# TRP5 (Tryptophan synthase) in Saccharomyces cerevisiae

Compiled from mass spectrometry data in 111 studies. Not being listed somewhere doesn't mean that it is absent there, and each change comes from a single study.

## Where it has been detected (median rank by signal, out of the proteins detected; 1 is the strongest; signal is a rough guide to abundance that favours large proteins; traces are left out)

cultured cells; rank 210 of 2700 (98 studies, middle half 140 to 340)
colonies; rank 300 of 2500 (1 study)
meiotic cells; rank 400 of 2600 (1 study)

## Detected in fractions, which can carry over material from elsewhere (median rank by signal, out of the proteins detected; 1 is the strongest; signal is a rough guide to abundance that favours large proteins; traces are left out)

cultured cells, soluble fraction; rank 180 of 2200 (4 studies, 99 to 280)
cultured cells, cytosol; rank 260 of 2600 (1 study)
cultured cells, insoluble fraction; rank 300 of 3000 (2 studies, 220 to 380)
cultured cells, chromatin; rank 400 of 4300 (2 studies, 380 to 410)
cultured cells, carbonate-washed membranes; rank 400 of 2900 (1 study)
cultured cells, polysome fraction F2 (disomes); rank 250 of 920 (1 study)
cultured cells, monosome fraction F1; rank 270 of 1000 (1 study)
cultured cells, nucleus; rank 560 of 3400 (2 studies, 350 to 780)
cultured cells, crude membranes; rank 630 of 3500 (1 study)
cultured cells, ER membranes, Rtn1 immunoisolation; rank 550 of 2300 (1 study)
cultured cells, 24,000 g pellet; rank 730 of 3400 (1 study)
cultured cells, ER membranes, Elo3 immunoisolation; rank 580 of 2100 (1 study)
cultured cells, 12,000 g pellet; rank 800 of 3600 (1 study)
cultured cells, 1,000 g pellet; rank 910 of 3900 (1 study)
cultured cells, 3,000 g pellet; rank 940 of 3900 (1 study)
cultured cells, mitochondria; rank 980 of 4100 (1 study)
cultured cells, 6,000 g pellet; rank 1000 of 4000 (1 study)

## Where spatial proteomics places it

cytosol; yeast cells

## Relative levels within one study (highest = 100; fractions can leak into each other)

fractions of cultured cells: whole 100, carbonate-washed membranes 55, ER membranes, Rtn1 immunoisolation 40, crude membranes 35
fractions of cultured cells: 100 kDa filter retentate 100, 50 kDa filter retentate 89, 30 kDa filter retentate 8
fractions of cultured cells: cytosol 100, 3,000 g pellet 24, 1,000 g pellet 24, 24,000 g pellet 21, down to 78,000 g pellet 8

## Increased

Saccharomyces cerevisiae cells | 42 °C for 60 min vs 25 °C, Hsf1-depleted Msn2/4-deleted cells | 1.6x (n=3)
Saccharomyces cerevisiae cells | 37 °C for 60 min vs 25 °C, Hsf1-depleted Msn2/4-deleted cells | 1.7x (n=3)
Saccharomyces cerevisiae cells | Hsf1 depletion with Msn2/Msn4 deletion vs wild type, at 37 °C for 60 min | 2.2x (n=3)
Saccharomyces cerevisiae anchor-away strain cells | 42 °C for 30 min vs 25 °C, Hsf1-depleted Msn2/4-deleted cells | 1.5x (n=3)
Saccharomyces cerevisiae anchor-away strain cells | Hsf1 depletion with Msn2/Msn4 deletion vs control strain, at 37 °C for 30 min | 1.6x (n=3)
clarified lysate of Saccharomyces cerevisiae BY4742 cells from log-phase culture | desiccated and rehydrated soluble fraction vs total lysate | 1.8x (n=3)

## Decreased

haploid Saccharomyces cerevisiae cells grown in SCD medium | prior heat shock vs no heat shock, 1 h glucose starvation | 1.5x (n=4)

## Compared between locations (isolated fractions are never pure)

high-speed sedimentation fractions of cross-linked lysate of Saccharomyces cerevisiae cells expressing Myc-tagged Tpk3 | pellet vs supernatant fraction, unstressed | 8.9x lower (n=3)
Saccharomyces cerevisiae cells expressing Elo3 bait grown in SCD complete medium | Elo3-isolated ER membranes vs whole cell lysate | 1.4x lower (n=3)

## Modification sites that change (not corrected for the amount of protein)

S353 phosphorylation (P00931): Saccharomyces cerevisiae wild-type cells grown in synthetic dextrose complete medium | nitrogen starvation vs exponential growth, wild type | 10x higher (n=6)
S706 phosphorylation (P00931): Saccharomyces cerevisiae BY4741 cells | starvation vs exponential growth | 1.6x higher (n=2)